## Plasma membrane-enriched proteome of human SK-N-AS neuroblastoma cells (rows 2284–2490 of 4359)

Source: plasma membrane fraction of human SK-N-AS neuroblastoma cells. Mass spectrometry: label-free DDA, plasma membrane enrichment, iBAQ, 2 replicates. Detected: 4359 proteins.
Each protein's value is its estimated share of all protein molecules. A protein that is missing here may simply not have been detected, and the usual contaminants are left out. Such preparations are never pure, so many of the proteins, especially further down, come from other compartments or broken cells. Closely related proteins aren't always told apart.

2284. GPX4 [P36969]: 20 ppm, detected in 1 of 2, known location: mitochondrion and cytoplasm
2285. ZDHHC13 [Q8IUH4]: 20 ppm, known location: Golgi and cytoplasmic vesicle membrane
2286. HIBADH [P31937]: 20 ppm, known location: mitochondrion
2287. MIGA1 [Q8NAN2]: 20 ppm, known location: mitochondrion
2288. LSG1 [Q9H089]: 20 ppm, known location: cytoplasm and endoplasmic reticulum
2289. TRIP13 [Q15645]: 20 ppm
2290. SLC29A3 [Q9BZD2]: 20 ppm, known location: lysosome and late endosome membrane
2291. ARCN1 [P48444]: 20 ppm, known location: cytoplasm and Golgi
2292. BMERB1 [Q96MC5]: 20 ppm, detected in 1 of 2
2293. CYP2S1 [Q96SQ9]: 20 ppm, known location: endoplasmic reticulum and microsome membrane
2294. FAM98A [Q8NCA5]: 20 ppm
2295. PSMB7 [Q99436]: 20 ppm, known location: cytoplasm and nucleus
2296. RAB22A [Q9UL26]: 20 ppm, known location: endosome membrane and cell membrane
2297. TACO1 [Q9BSH4]: 20 ppm, detected in 1 of 2, known location: mitochondrion
2298. ABCF1 [Q8NE71]: 20 ppm, known location: cytoplasm and nucleus
2299. RBM25 [P49756]: 20 ppm, known location: nucleus and cytoplasm
2300. SEC23A [Q15436]: 20 ppm, known location: cytoplasmic vesicle and copii-coated vesicle membrane
2301. PRRT4 [C9JH25]: 20 ppm, known location: membrane
2302. ABHD10 [Q9NUJ1]: 20 ppm, known location: mitochondrion
2303. PGLS [O95336]: 20 ppm, detected in 1 of 2, known location: cytoplasm
2304. ATG3 [Q9NT62]: 20 ppm, known location: cytoplasm
2305. PTP4A3 [O75365]: 20 ppm, known location: cell membrane and early endosome
2306. NUP210 [Q8TEM1]: 20 ppm, known location: nucleus and nuclear pore complex
2307. P3H4 [Q92791]: 20 ppm, known location: endoplasmic reticulum
2308. LSM1 [O15116]: 20 ppm, known location: cytoplasm and p-body
2309. MCM5 [P33992]: 20 ppm, known location: nucleus and chromosome
2310. STK16 [O75716]: 20 ppm, known location: cytoplasm and perinuclear region
2311. MMS19 [Q96T76]: 20 ppm, known location: nucleus and cytoplasm
2312. LIFR [P42702]: 20 ppm, known location: cell membrane and secreted
2313. ALDH2 [P05091]: 20 ppm, known location: mitochondrion
2314. ANKRD46 [Q86W74]: 20 ppm, known location: membrane
2315. SERINC3 [Q13530]: 20 ppm, known location: cell membrane and Golgi
2316. SLC23A2 [Q9UGH3]: 20 ppm, known location: cell membrane
2317. RTN3 [O95197]: 20 ppm, known location: endoplasmic reticulum and Golgi
2318. NARS1 [O43776]: 20 ppm, known location: cytoplasm
2319. ACAA1 [P09110]: 20 ppm, known location: peroxisome
2320. SLIT3 [O75094]: 20 ppm, known location: secreted
2321. DDX55 [Q8NHQ9]: 20 ppm, known location: nucleus and nucleoplasm
2322. LASP1 [Q14847]: 19 ppm, detected in 1 of 2, known location: cytoplasm and cell cortex
2323. AP5Z1 [O43299]: 19 ppm, known location: cytoplasm and nucleus
2324. CNOT11 [Q9UKZ1]: 19 ppm, known location: cytoplasm and nucleus
2325. C2CD2 [Q9Y426]: 19 ppm, known location: membrane
2326. EIF4G1 [Q04637]: 19 ppm, known location: cytoplasm and nucleus
2327. PDCD5 [O14737]: 19 ppm, detected in 1 of 2
2328. BAIAP2L1 [Q9UHR4]: 19 ppm, known location: cytoplasm and cytoskeleton
2329. EBAG9 [O00559]: 19 ppm, detected in 1 of 2, known location: Golgi
2330. GOLPH3 [Q9H4A6]: 19 ppm, known location: Golgi and mitochondrion
2331. SNRPN/SNRPB [P63162]: 19 ppm, known location: nucleus
2332. FRMD8 [Q9BZ67]: 19 ppm, known location: cytoplasm and cytosol
2333. CSNK2A2 [P19784]: 19 ppm, known location: nucleus and cytoplasm
2334. EEA1 [Q15075]: 19 ppm, known location: cytoplasm and early endosome membrane
2335. UBE2J1 [Q9Y385]: 19 ppm, known location: endoplasmic reticulum
2336. SEC24B [O95487]: 19 ppm, known location: cytoplasmic vesicle and copii-coated vesicle membrane
2337. SLC10A7 [Q0GE19]: 19 ppm, known location: cell membrane and endoplasmic reticulum
2338. PRPF31 [Q8WWY3]: 19 ppm, known location: nucleus and cajal body
2339. CRKL [P46109]: 19 ppm
2340. PYCR1 [P32322]: 19 ppm, known location: mitochondrion
2341. UQCC4 [Q4G0I0]: 19 ppm, known location: mitochondrion
2342. EXOSC7 [Q15024]: 19 ppm, known location: nucleus and nucleolus
2343. RAB4A [P20338]: 19 ppm, known location: membrane and cytoplasm
2344. CMPK1 [P30085]: 19 ppm, known location: nucleus and cytoplasm
2345. HSPA1L [P34931]: 19 ppm
2346. NOC4L [Q9BVI4]: 19 ppm, known location: nucleus and nucleolus
2347. SPC25 [Q9HBM1]: 19 ppm, detected in 1 of 2, known location: nucleus and chromosome
2348. EEF1E1 [O43324]: 19 ppm, known location: cytoplasm and cytosol
2349. ACAT2 [Q9BWD1]: 19 ppm, known location: cytoplasm and cytosol
2350. PPP1R16A [Q96I34]: 19 ppm, known location: cell membrane
2351. VEZT [Q9HBM0]: 19 ppm, known location: cell membrane and cell projection
2352. SLC27A6 [Q9Y2P4]: 19 ppm, known location: cell membrane and sarcolemma
2353. IGFBP2 [P18065]: 19 ppm, known location: secreted
2354. MYORG [Q6NSJ0]: 19 ppm, known location: nucleus and endoplasmic reticulum
2355. ZDHHC3 [Q9NYG2]: 19 ppm, known location: Golgi
2356. PAK1IP1 [Q9NWT1]: 19 ppm, known location: nucleus and nucleolus
2357. STOML1 [Q9UBI4]: 19 ppm, known location: membrane and late endosome membrane
2358. LETMD1 [Q6P1Q0]: 19 ppm, known location: mitochondrion and nucleus
2359. POGLUT1 [Q8NBL1]: 19 ppm, known location: endoplasmic reticulum
2360. GPRC5C [Q9NQ84]: 19 ppm, known location: cell membrane and cytoplasmic vesicle membrane
2361. MTREX [P42285]: 19 ppm, known location: nucleus and nucleoplasm
2362. RRP15 [Q9Y3B9]: 19 ppm
2363. SEPTIN10 [Q9P0V9]: 19 ppm, known location: cytoplasm and cytoskeleton
2364. EIF1AY [O14602]: 19 ppm, detected in 1 of 2, known location: cytoplasm
2365. EIF3J [O75822]: 19 ppm, known location: cytoplasm
2366. TMEM177 [Q53S58]: 19 ppm, known location: mitochondrion
2367. GMPS [P49915]: 19 ppm, known location: cytoplasm and cytosol
2368. HNRNPF [P52597]: 19 ppm, known location: nucleus and nucleoplasm
2369. SDHD [O14521]: 19 ppm, known location: mitochondrion
2370. SF3A3 [Q12874]: 19 ppm, known location: nucleus
2371. ACP1 [P24666]: 19 ppm, detected in 1 of 2, known location: cytoplasm
2372. MAD2L1 [Q13257]: 18 ppm, known location: nucleus and chromosome
2373. VPS26B [Q4G0F5]: 18 ppm, known location: cytoplasm and membrane
2374. TMEM41A [Q96HV5]: 18 ppm, known location: membrane
2375. SEMA5B [Q9P283]: 18 ppm, known location: membrane
2376. SGPP1 [Q9BX95]: 18 ppm, known location: endoplasmic reticulum and cell membrane
2377. GPX7 [Q96SL4]: 18 ppm, known location: secreted
2378. NF1 [P21359]: 18 ppm, known location: nucleus and nucleolus
2379. SORT1 [Q99523]: 18 ppm, known location: Golgi and endosome membrane
2380. RDH13 [Q8NBN7]: 18 ppm, known location: mitochondrion
2381. TWF2 [Q6IBS0]: 18 ppm, known location: cytoplasm and cytoskeleton
2382. DDX54 [Q8TDD1]: 18 ppm, known location: nucleus and nucleolus
2383. RECQL [P46063]: 18 ppm, known location: nucleus
2384. RAB5A [P20339]: 18 ppm, known location: cell membrane and early endosome membrane
2385. HYAL2 [Q12891]: 18 ppm, known location: cell membrane
2386. RBM8A [Q9Y5S9]: 18 ppm, detected in 1 of 2, known location: nucleus and cytoplasm
2387. CPOX [P36551]: 18 ppm, known location: mitochondrion
2388. FLAD1 [Q8NFF5]: 18 ppm, known location: mitochondrion and cytoplasm
2389. MICAL2 [O94851]: 18 ppm, known location: nucleus and cytoplasm
2390. CNOT9 [Q92600]: 18 ppm, known location: nucleus and cytoplasm
2391. ZNF512 [Q96ME7]: 18 ppm, known location: nucleus
2392. CPSF7 [Q8N684]: 18 ppm, known location: nucleus and cytoplasm
2393. IMPA1 [P29218]: 18 ppm, known location: cytoplasm
2394. PTDSS2 [Q9BVG9]: 18 ppm, known location: endoplasmic reticulum
2395. P4HA1 [P13674]: 18 ppm, known location: endoplasmic reticulum
2396. DIMT1 [Q9UNQ2]: 18 ppm, known location: nucleus and nucleoplasm
2397. RBMS1/RBMS3 [P29558]: 18 ppm, detected in 1 of 2, known location: nucleus
2398. CDC5L [Q99459]: 18 ppm, known location: nucleus and cytoplasm
2399. PXMP2 [Q9NR77]: 18 ppm, known location: peroxisome
2400. PPP3CA [Q08209]: 18 ppm, known location: cytoplasm and cell membrane
2401. TMEM108 [Q6UXF1]: 18 ppm, known location: membrane and postsynaptic density
2402. ARFIP1 [P53367]: 18 ppm, known location: Golgi
2403. CDKAL1 [Q5VV42]: 18 ppm, known location: endoplasmic reticulum
2404. PXN [P49023]: 18 ppm, known location: cytoplasm and cytoskeleton
2405. PLAT [P00750]: 18 ppm, known location: secreted and extracellular space
2406. HARS1 [P12081]: 18 ppm, known location: cytoplasm
2407. MTHFD1 [P11586]: 18 ppm, known location: cytoplasm
2408. TMEM248 [Q9NWD8]: 18 ppm, known location: membrane
2409. DDX6 [P26196]: 18 ppm, known location: cytoplasm and p-body
2410. CEPT1 [Q9Y6K0]: 18 ppm, known location: endoplasmic reticulum and nucleus
2411. GNL3 [Q9BVP2]: 18 ppm, known location: nucleus and nucleolus
2412. PIGX [Q8TBF5]: 18 ppm, detected in 1 of 2, known location: endoplasmic reticulum
2413. PCDHGC3 [Q9UN70]: 18 ppm, known location: cell membrane
2414. ACAA2 [P42765]: 18 ppm, known location: mitochondrion
2415. NDUFAF6 [Q330K2]: 18 ppm, known location: mitochondrion and cytoplasm
2416. PHF5A [Q7RTV0]: 18 ppm, known location: nucleus
2417. SPTBN2 [O15020]: 18 ppm, known location: cytoplasm and cytoskeleton
2418. INPP5A [Q14642]: 18 ppm, known location: cell membrane and cell projection
2419. SH3BP4 [Q9P0V3]: 18 ppm, known location: membrane and clathrin-coated pit
2420. CAPN1 [P07384]: 18 ppm, known location: cytoplasm and cell membrane
2421. ANTXR2 [P58335]: 18 ppm, known location: cell membrane and endoplasmic reticulum
2422. EDEM3 [Q9BZQ6]: 18 ppm, known location: endoplasmic reticulum
2423. PNP [P00491]: 18 ppm, known location: cytoplasm
2424. TRMT1L [Q7Z2T5]: 18 ppm, known location: nucleus and nucleolus
2425. SMU1 [Q2TAY7]: 18 ppm, known location: cytoplasm and nucleus
2426. CAPNS1 [P04632]: 17 ppm, known location: cytoplasm and cell membrane
2427. MGAT4B [Q9UQ53]: 17 ppm, known location: Golgi
2428. UBE2M [P61081]: 17 ppm
2429. BYSL [Q13895]: 17 ppm, known location: cytoplasm and nucleus
2430. ITGB1BP1 [O14713]: 17 ppm, known location: nucleus and cytoplasm
2431. TMTC3 [Q6ZXV5]: 17 ppm, known location: membrane and endoplasmic reticulum
2432. ENPP4 [Q9Y6X5]: 17 ppm, known location: cell membrane
2433. STRAP [Q9Y3F4]: 17 ppm, known location: cytoplasm and nucleus
2434. PTPRA [P18433]: 17 ppm, known location: cell membrane and cell junction
2435. LMBR1 [Q8WVP7]: 17 ppm, known location: membrane
2436. XKR7 [Q5GH72]: 17 ppm, detected in 1 of 2, known location: cell membrane
2437. GGCX [P38435]: 17 ppm, known location: endoplasmic reticulum
2438. DTNA [Q9Y4J8]: 17 ppm, known location: cytoplasm and synapse
2439. TMEM126B [Q8IUX1]: 17 ppm, known location: mitochondrion
2440. ZDHHC2 [Q9UIJ5]: 17 ppm, known location: postsynaptic density and postsynaptic recycling endosome membrane
2441. UBE2J2 [Q8N2K1]: 17 ppm, known location: endoplasmic reticulum
2442. KANK2 [Q63ZY3]: 17 ppm, known location: cytoplasm and mitochondrion
2443. SLC12A4 [Q9UP95]: 17 ppm, known location: cell membrane
2444. DDX49 [Q9Y6V7]: 17 ppm, known location: nucleus and nucleolus
2445. OTUB1 [Q96FW1]: 17 ppm, known location: cytoplasm
2446. EDC4 [Q6P2E9]: 17 ppm, known location: cytoplasm and p-body
2447. BZW2 [Q9Y6E2]: 17 ppm, known location: cytoplasm
2448. AP3D1 [O14617]: 17 ppm, known location: cytoplasm and Golgi
2449. LYPLA1 [O75608]: 17 ppm, known location: cytoplasm and cell membrane
2450. NAA10 [P41227]: 17 ppm, known location: cytoplasm and nucleus
2451. FAM8A1 [Q9UBU6]: 17 ppm, known location: membrane
2452. CADM1 [Q9BY67]: 17 ppm, known location: cell membrane and synapse
2453. PPP1R7 [Q15435]: 17 ppm, known location: nucleus
2454. TMEM184B [Q9Y519]: 17 ppm, known location: membrane
2455. HEXIM1 [O94992]: 17 ppm, detected in 1 of 2, known location: nucleus and cytoplasm
2456. CTNNAL1 [Q9UBT7]: 17 ppm, known location: cytoplasm and cytoskeleton
2457. SART1 [O43290]: 17 ppm, known location: nucleus
2458. NUDCD1 [Q96RS6]: 17 ppm, detected in 1 of 2, known location: cytoplasm and nucleus
2459. TMEM51 [Q9NW97]: 17 ppm, known location: membrane
2460. MTX3 [Q5HYI7]: 17 ppm, known location: mitochondrion
2461. MINPP1 [Q9UNW1]: 17 ppm, known location: endoplasmic reticulum and secreted
2462. PDHA1 [P08559]: 17 ppm, known location: mitochondrion
2463. SMARCB1 [Q12824]: 17 ppm, known location: nucleus
2464. CNN2 [Q99439]: 17 ppm
2465. ANTKMT [Q9BQD7]: 17 ppm, detected in 1 of 2, known location: mitochondrion
2466. PEX1 [O43933]: 17 ppm, known location: cytoplasm and cytosol
2467. EIF3L [Q9Y262]: 17 ppm, known location: cytoplasm
2468. ERAP1 [Q9NZ08]: 17 ppm, known location: endoplasmic reticulum
2469. NDFIP2 [Q9NV92]: 17 ppm, known location: endosome membrane and Golgi
2470. ABRACL [Q9P1F3]: 17 ppm, detected in 1 of 2
2471. MCCC2 [Q9HCC0]: 17 ppm, known location: mitochondrion
2472. B4GALT7 [Q9UBV7]: 17 ppm, known location: Golgi
2473. EXOC2 [Q96KP1]: 17 ppm, known location: midbody and midbody ring
2474. TNFAIP8 [O95379]: 17 ppm, known location: cytoplasm
2475. EIF2B1 [Q14232]: 17 ppm, known location: cytoplasm and cytosol
2476. HMOX1 [P09601]: 16 ppm, known location: endoplasmic reticulum
2477. GULP1 [Q9UBP9]: 16 ppm, known location: cytoplasm
2478. BNIP1 [Q12981]: 16 ppm, detected in 1 of 2, known location: endoplasmic reticulum and mitochondrion
2479. LMNB2 [Q03252]: 16 ppm, known location: nucleus
2480. COG8 [Q96MW5]: 16 ppm, known location: Golgi
2481. COLEC11 [Q9BWP8]: 16 ppm, known location: secreted
2482. CUL3 [Q13618]: 16 ppm, known location: nucleus and Golgi
2483. KNOP1 [Q1ED39]: 16 ppm, known location: nucleus and nucleolus
2484. AHCYL1 [O43865]: 16 ppm, known location: endoplasmic reticulum and cytoplasm
2485. PGS1 [Q32NB8]: 16 ppm, known location: mitochondrion
2486. CERS5 [Q8N5B7]: 16 ppm, known location: endoplasmic reticulum
2487. HOMER1 [Q86YM7]: 16 ppm, detected in 1 of 2, known location: cytoplasm and postsynaptic density
2488. ABI1 [Q8IZP0]: 16 ppm, known location: cytoplasm and nucleus
2489. YIPF1 [Q9Y548]: 16 ppm, detected in 1 of 2, known location: Golgi and late endosome membrane
2490. YIPF6 [Q96EC8]: 16 ppm, known location: Golgi